Mouse MEL cell folate species after six days in low-folic-acid medium

Mouse erythroleukemia (MEL) cells were grown for six days with 100 nM folic acid and compared with cells given 2,000 nM. Tetrahydrofolate and its one-carbon derivatives supply the methyl, methylene and formyl groups needed for DNA precursors and methylation. Cells of the erythroid lineage are particularly vulnerable when folate runs short.

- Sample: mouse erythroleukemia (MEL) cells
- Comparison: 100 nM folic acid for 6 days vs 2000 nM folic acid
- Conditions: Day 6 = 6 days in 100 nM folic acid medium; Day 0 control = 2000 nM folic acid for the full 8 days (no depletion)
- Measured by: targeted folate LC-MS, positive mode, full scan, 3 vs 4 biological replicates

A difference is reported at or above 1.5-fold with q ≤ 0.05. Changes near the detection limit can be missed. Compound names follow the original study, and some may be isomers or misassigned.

Of 6 compounds tested, none was higher and 6 lower in “Day 6” than in “Day 0 control”.

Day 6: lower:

| compound | fold |
| --- | --- |
| Tetrahydrofolic acid | 56x |
| 5-Methyltetrahydrofolate | 49x |
| 5-Formyltetrahydrofolic acid | 23x |
| 10-Formyltetrahydrofolic acid | 21x |
| 5,10-Methylenetetrahydrofolic acid | 12x |
| Folic acid | 9.3x |

Six days of restriction leave tetrahydrofolate and 5-methyl-THF about 50-fold below the folate-replete level. Folic acid and 5,10-methylene-THF decline the least, by about 9- to 12-fold. 5,10-Methylene-THF is labile and can interconvert with other folate forms during extraction, so its value is less certain.